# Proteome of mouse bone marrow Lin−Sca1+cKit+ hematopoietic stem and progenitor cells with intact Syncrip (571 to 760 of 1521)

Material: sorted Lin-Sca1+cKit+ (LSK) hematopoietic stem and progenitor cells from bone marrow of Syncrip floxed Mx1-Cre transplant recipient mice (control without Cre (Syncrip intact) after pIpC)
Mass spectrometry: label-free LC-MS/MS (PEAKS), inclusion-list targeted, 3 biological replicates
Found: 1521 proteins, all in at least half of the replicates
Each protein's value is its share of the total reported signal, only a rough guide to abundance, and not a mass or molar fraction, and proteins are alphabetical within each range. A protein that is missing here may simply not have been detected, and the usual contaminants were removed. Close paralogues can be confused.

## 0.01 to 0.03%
symbol	accession	protein
Acly	Q91V92	ATP-citrate synthase
Actr2	P61161	Actin-related protein 2
Adrm1	Q9JKV1	Proteasomal ubiquitin receptor ADRM1
Aifm1	Q9Z0X1	Apoptosis-inducing factor 1, mitochondrial
Aimp1	P31230	Aminoacyl tRNA synthase complex-interacting multifunctional protein 1
Api5	O35841	Apoptosis inhibitor 5
Arcn1	Q5XJY5	Coatomer subunit delta
Arpc5	Q9CPW4	Actin-related protein 2/3 complex subunit 5
Ass1	P16460	Argininosuccinate synthase
Atp2a2	O55143	Sarcoplasmic/endoplasmic reticulum calcium ATPase 2
Atp5me	Q06185	ATP synthase F(0) complex subunit e, mitochondrial
Bin2	D3Z6Q9	Bridging integrator 2
Blmh	Q8R016	Bleomycin hydrolase
Cand1	Q6ZQ38	Cullin-associated NEDD8-dissociated protein 1
Cat	P24270	Catalase
Cbr1	P48758	Carbonyl reductase [NADPH] 1
Ccar2	Q8VDP4	Cell cycle and apoptosis regulator protein 2
Cd47	Q61735	Leukocyte surface antigen CD47
Cdk6	Q64261	Cyclin-dependent kinase 6
Celf2	Q9Z0H4	CUGBP Elav-like family member 2
Cope	O89079	Coatomer subunit epsilon
Coro1b	Q9WUM3	Coronin-1B
Cse1l	Q9ERK4	Exportin-2
Csrp1	P97315	Cysteine and glycine-rich protein 1
Cyb5b	Q9CQX2	Cytochrome b5 type B
Ddb1	Q3U1J4	DNA damage-binding protein 1
Dhfr	P00375	Dihydrofolate reductase
Dlst	Q9D2G2	Dihydrolipoyllysine-residue succinyltransferase component of 2-oxoglutarate dehydrogenase complex, mitochondrial
Dnajc9	Q91WN1	DnaJ homolog subfamily C member 9
Echs1	Q8BH95	Enoyl-CoA hydratase, mitochondrial
Eif3h	Q91WK2	Eukaryotic translation initiation factor 3 subunit H
Eif3l	Q8QZY1	Eukaryotic translation initiation factor 3 subunit L
Eif4a3	Q91VC3	Eukaryotic initiation factor 4A-III
Eif4g1	Q6NZJ6	Eukaryotic translation initiation factor 4 gamma 1
Eif5	P59325	Eukaryotic translation initiation factor 5
Emd	O08579	Emerin
Ewsr1	Q61545	RNA-binding protein EWS
G6pdx	Q00612	Glucose-6-phosphate 1-dehydrogenase X
Gar1	Q9CY66	H/ACA ribonucleoprotein complex subunit 1
Gatd3	Q9D172	Glutamine amidotransferase-like class 1 domain-containing protein 3, mitochondrial
Glo1	Q9CPU0	Lactoylglutathione lyase
Glrx5	Q80Y14	Glutaredoxin-related protein 5, mitochondrial
Gnai2	P08752	Guanine nucleotide-binding protein G(i) subunit alpha-2
Gnb2	P62880	Guanine nucleotide-binding protein G(I)/G(S)/G(T) subunit beta-2
Grpel1	Q99LP6	GrpE protein homolog 1, mitochondrial
Hcfc1	Q61191	Host cell factor 1
Hcls1	P49710	Hematopoietic lineage cell-specific protein
Hdlbp	Q8VDJ3	Vigilin
Hk3	Q3TRM8	Hexokinase-3
Hmox2	O70252	Heme oxygenase 2
Hnrnpc	Q9Z204	Heterogeneous nuclear ribonucleoproteins C1/C2
Ide	Q9JHR7	Insulin-degrading enzyme
Idh3g	P70404	Isocitrate dehydrogenase [NAD] subunit gamma 1, mitochondrial
Immt	Q8CAQ8	MICOS complex subunit Mic60
Itpa	Q9D892	Inosine triphosphate pyrophosphatase
Lgals3bp	Q07797	Galectin-3-binding protein
Luc7l2	Q7TNC4	Putative RNA-binding protein Luc7-like 2
Lyar	Q08288	Cell growth-regulating nucleolar protein
Mapre1	Q61166	Microtubule-associated protein RP/EB family member 1
Myh1	Q5SX40	Myosin-1
Nars1	Q8BP47	Asparagine--tRNA ligase, cytoplasmic
Ndufb10	Q9DCS9	NADH dehydrogenase [ubiquinone] 1 beta subcomplex subunit 10
Nedd8	P29595	Ubiquitin-like protein NEDD8
Nmral1	Q8K2T1	NmrA-like family domain-containing protein 1
Nucb1	Q02819	Nucleobindin-1
Nup62	Q63850	Nuclear pore glycoprotein p62
Ola1	Q9CZ30	Obg-like ATPase 1
Ostf1	Q62422	Osteoclast-stimulating factor 1
Otub1	Q7TQI3	Ubiquitin thioesterase OTUB1
Pak2	Q8CIN4	Serine/threonine-protein kinase PAK 2
Pdxk	Q8K183	Pyridoxal kinase
Pgrmc1	O55022	Membrane-associated progesterone receptor component 1
Ppif	Q99KR7	Peptidyl-prolyl cis-trans isomerase F, mitochondrial
Prep	Q9QUR6	Prolyl endopeptidase
Prmt1	Q9JIF0	Protein arginine N-methyltransferase 1
Prpf31	Q8CCF0	U4/U6 small nuclear ribonucleoprotein Prp31
Prtn3	Q61096	Myeloblastin
Psma3	O70435	Proteasome subunit alpha type-3
Psmb7	P70195	Proteasome subunit beta type-7
Psmc1	P62192	26S proteasome regulatory subunit 4
Psmc2	P46471	26S proteasome regulatory subunit 7
Psmc5	P62196	26S proteasome regulatory subunit 8
Psmd7	P26516	26S proteasome non-ATPase regulatory subunit 7
Pspc1	Q8R326	Paraspeckle component 1
Ptpa	P58389	Serine/threonine-protein phosphatase 2A activator
Ptrh2	Q8R2Y8	Peptidyl-tRNA hydrolase 2, mitochondrial
Rab1a	P62821	Ras-related protein Rab-1A
Ranbp2	Q9ERU9	E3 SUMO-protein ligase RanBP2
Rdx	P26043	Radixin
Rnps1	Q99M28	RNA-binding protein with serine-rich domain 1
Rpl22l1	Q9D7S7	Ribosomal protein eL22-like 1
Rpl37a	P61514	Large ribosomal subunit protein eL43
Septin2	P42208	Septin-2
Septin9	Q80UG5	Septin-9
Sf3b3	Q921M3	Splicing factor 3B subunit 3
Sf3b6	P59708	Splicing factor 3B subunit 6
Snrpa1	P57784	U2 small nuclear ribonucleoprotein A'
Snrpb2	Q9CQI7	U2 small nuclear ribonucleoprotein B''
Snw1	Q9CSN1	SNW domain-containing protein 1
Srp14	P16254	Signal recognition particle 14 kDa protein
Srrt	Q99MR6	Serrate RNA effector molecule homolog
Strap	Q9Z1Z2	Serine-threonine kinase receptor-associated protein
Sub1	P11031	Activated RNA polymerase II transcriptional coactivator p15
Supt6h	Q62383	Transcription elongation factor SPT6
Tbca	P48428	Tubulin-specific chaperone A
Tomm22	Q9CPQ3	Mitochondrial import receptor subunit TOM22 homolog
Trmt112	Q9DCG9	Multifunctional methyltransferase subunit TRM112-like protein
Txn2	P97493	Thioredoxin, mitochondrial
Txndc5	Q91W90	Thioredoxin domain-containing protein 5
Ubtf	P25976	Nucleolar transcription factor 1
Uqcrb	Q9D855	Cytochrome b-c1 complex subunit 7

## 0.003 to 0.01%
gene name	accession	name
Abcf1	Q6P542	ATP-binding cassette sub-family F member 1
Actl6a	Q9Z2N8	Actin-like protein 6A
Adss2	P46664	Adenylosuccinate synthetase isozyme 2
Aprt	P08030	Adenine phosphoribosyltransferase
Arpc4	P59999	Actin-related protein 2/3 complex subunit 4
As3mt	Q91WU5	Arsenite methyltransferase
Atl3	Q91YH5	Atlastin-3
Atox1	O08997	Copper transport protein ATOX1
Baz1b	Q9Z277	Tyrosine-protein kinase BAZ1B
Capg	P24452	Macrophage-capping protein
Cct6b	Q61390	T-complex protein 1 subunit zeta-2
Cnpy2	Q9QXT0	Protein canopy homolog 2
Col1a2	Q01149	Collagen alpha-2(I) chain
Coro1c	Q9WUM4	Coronin-1C
Cpsf6	Q6NVF9	Cleavage and polyadenylation specificity factor subunit 6
Csnk2b	P67871	Casein kinase II subunit beta
Cstf2	Q8BIQ5	Cleavage stimulation factor subunit 2
Ddx18	Q8K363	ATP-dependent RNA helicase DDX18
Ddx46	Q569Z5	Probable ATP-dependent RNA helicase DDX46
Dhrs4	Q99LB2	Dehydrogenase/reductase SDR family member 4
Dlat	Q8BMF4	Dihydrolipoyllysine-residue acetyltransferase component of pyruvate dehydrogenase complex, mitochondrial
Dpf2	Q61103	Zinc finger protein ubi-d4
Dpysl2	O08553	Dihydropyrimidinase-related protein 2
Dync1h1	Q9JHU4	Cytoplasmic dynein 1 heavy chain 1
Eif3j1	Q3UGC7	Eukaryotic translation initiation factor 3 subunit J-A
Esyt1	Q3U7R1	Extended synaptotagmin-1
Ezr	P26040	Ezrin
Fam107b	Q3TGF2	Protein FAM107B
Gmfb	Q9CQI3	Glia maturation factor beta
Gnb1	P62874	Guanine nucleotide-binding protein G(I)/G(S)/G(T) subunit beta-1
Grb2	Q60631	Growth factor receptor-bound protein 2
Hars1	Q61035	Histidine--tRNA ligase, cytoplasmic
Hsd17b4	P51660	Peroxisomal multifunctional enzyme type 2
Irf2bp2	E9Q1P8	Interferon regulatory factor 2-binding protein 2
Lars1	Q8BMJ2	Leucine--tRNA ligase, cytoplasmic
Mat2b	Q99LB6	Methionine adenosyltransferase 2 subunit beta
Mbnl1	Q9JKP5	Muscleblind-like protein 1
Msi2	Q920Q6	RNA-binding protein Musashi homolog 2
Mta2	Q9R190	Metastasis-associated protein MTA2
Ndufa5	Q9CPP6	NADH dehydrogenase [ubiquinone] 1 alpha subcomplex subunit 5
Ndufb4	Q9CQC7	NADH dehydrogenase [ubiquinone] 1 beta subcomplex subunit 4
Ndufs1	Q91VD9	NADH-ubiquinone oxidoreductase 75 kDa subunit, mitochondrial
Ndufs6	P52503	NADH dehydrogenase [ubiquinone] iron-sulfur protein 6, mitochondrial
Ndufv2	Q9D6J6	NADH dehydrogenase [ubiquinone] flavoprotein 2, mitochondrial
Nhp2	Q9CRB2	H/ACA ribonucleoprotein complex subunit 2
Nop2	Q922K7	28S rRNA (cytosine-C(5))-methyltransferase
Nsfl1c	Q9CZ44	NSFL1 cofactor p47
Nup210	Q9QY81	Nuclear pore membrane glycoprotein 210
Pdcd5	P56812	Programmed cell death protein 5
Pitrm1	Q8K411	Presequence protease, mitochondrial
Plec	Q9QXS1	Plectin
Plek	Q9JHK5	Pleckstrin
Psmd1	Q3TXS7	26S proteasome non-ATPase regulatory subunit 1
Psmd11	Q8BG32	26S proteasome non-ATPase regulatory subunit 11
Psme2	P97372	Proteasome activator complex subunit 2
Qdpr	Q8BVI4	Dihydropteridine reductase
Rad23b	P54728	UV excision repair protein RAD23 homolog B
Rars1	Q9D0I9	Arginine--tRNA ligase, cytoplasmic
Rfc4	Q99J62	Replication factor C subunit 4
Smarca4	Q3TKT4	SWI/SNF-related matrix-associated actin-dependent regulator of chromatin subfamily A member 4
Smc3	Q9CW03	Structural maintenance of chromosomes protein 3
Snrpa	Q62189	U1 small nuclear ribonucleoprotein A
Snrpc	Q62241	U1 small nuclear ribonucleoprotein C
Snrpe	P62305	Small nuclear ribonucleoprotein E
Snx5	Q9D8U8	Sorting nexin-5
Sri	Q6P069	Sorcin
Stk26	Q99JT2	Serine/threonine-protein kinase 26
Syk	P48025	Tyrosine-protein kinase SYK
Tars1	Q9D0R2	Threonine--tRNA ligase 1, cytoplasmic
Tcof1	O08784	Treacle protein
Tmpo	Q61033	Lamina-associated polypeptide 2, isoforms alpha/zeta
Tomm70	Q9CZW5	Mitochondrial import receptor subunit TOM70
Top2b	Q64511	DNA topoisomerase 2-beta
Tubb4b	P68372	Tubulin beta-4B chain
Txnrd1	Q9JMH6	Thioredoxin reductase 1, cytoplasmic
Ubap2l	Q80X50	Ubiquitin-associated protein 2-like
Ube2v1	Q9CZY3	Ubiquitin-conjugating enzyme E2 variant 1
Vat1	Q62465	Synaptic vesicle membrane protein VAT-1 homolog
Xpo1	Q6P5F9	Exportin-1